Title: Mouse RAW 264.7 macrophage proteins captured by 5′-capped versus 5′-hydroxyl single-stranded RNA

Lysates of RAW 264.7 mouse macrophages were incubated with a short synthetic single-stranded RNA, modelled on the 5′ end of the SARS coronavirus genome, that had been enzymatically given an m7G cap, and bound proteins were compared with those retained by the uncapped 5′-hydroxyl RNA. The m7G cap protects mRNAs and recruits the translation machinery.

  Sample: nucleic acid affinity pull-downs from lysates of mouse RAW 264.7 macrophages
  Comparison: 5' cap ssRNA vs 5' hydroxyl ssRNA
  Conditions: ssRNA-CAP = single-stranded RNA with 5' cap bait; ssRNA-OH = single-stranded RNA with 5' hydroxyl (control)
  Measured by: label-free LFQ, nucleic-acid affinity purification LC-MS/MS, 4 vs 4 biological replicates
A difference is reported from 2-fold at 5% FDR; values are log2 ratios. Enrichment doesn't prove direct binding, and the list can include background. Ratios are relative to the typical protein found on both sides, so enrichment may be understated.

Of 458 proteins tested, 66 were enriched.

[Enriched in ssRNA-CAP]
gene	log2 ratio	replicates agreeing
Ncbp1	+16.6	4/4
Cmtr1	+15.5	4/4
Dhx15	+14.0	4/4
Ddx20	+12.9	4/4
Smn1	+12.1	4/4
Gemin5	+11.6	4/4
Srrt	+10.4	4/4
Strap	+9.9	4/4
Gemin4	+9.2	4/4
Ncbp3	+8.2	4/4
Snrpd1	+7.2	4/4
Snrpd2	+7.0	4/4
Cmtr2	+6.8	4/4
Snrpg	+6.6	4/4
Eif4e	+6.4	4/4
Prmt5	+6.0	4/4
Xrn2	+5.9	4/4
Snrpd3	+5.9	4/4
Snrpf	+5.7	4/4
Eif4g1	+4.9	4/4
Hnrnpa2b1	+3.5	4/4
Xrn1	+3.4	4/4
Srsf3	+2.6	4/4
Cct3	+2.5	3/3
Hist1h2af/H2ac15/H2aj/…	+2.3	4/4
Txn	+2.1	4/4
Ifit1	+1.9	4/4
Eif3g	+1.9	4/4
Ifit1bl2	+1.8	4/4
Mrpl3	+1.5	4/4
Pabpc1	+1.5	4/4
Zc3hav1	+1.3	4/4
Srsf6	+1.2	4/4
Hnrnpd	+1.2	4/4
Ybx1	+1.2	4/4

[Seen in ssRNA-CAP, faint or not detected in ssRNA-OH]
symbol	replicates detected
Nelfe	4/4
Ncbp2	4/4
Nelfcd	4/4
Gemin2	4/4
Gemin6	4/4
Ifit3	4/4
Gemin8	4/4
Ifit2	4/4
Kpna3	4/4
Kpna2	4/4
Rnmt	4/4
Wdr77	4/4
Gemin7	4/4
Ran	4/4
Snrpe	4/4
Kpna4	4/4
Polr2e	4/4
Eif4ebp1	4/4
H1-1	4/4
Zc3h18	4/4
Larp1	4/4
Lsm4	4/4
Snrpb2	4/4
Lsm11	4/4
Tifa	4/4
Aldh3a2	4/4
Prpf4	4/4
Snrpc	4/4
Srsf1	4/4
Tra2b	4/4
Parn	4/4

The nuclear cap-binding complex (NCBP1, NCBP2, NCBP3 and the partner SRRT/ARS2), eIF4E with eIF4G1, and the cap methyltransferases CMTR1, CMTR2 and RNMT are strongly enriched. The SMN–Gemin complex with the Sm proteins and the methylosome (PRMT5, WDR77) also binds, reflecting its handling of capped small nuclear RNAs. The interferon-induced proteins IFIT1, IFIT2 and IFIT3 are enriched too.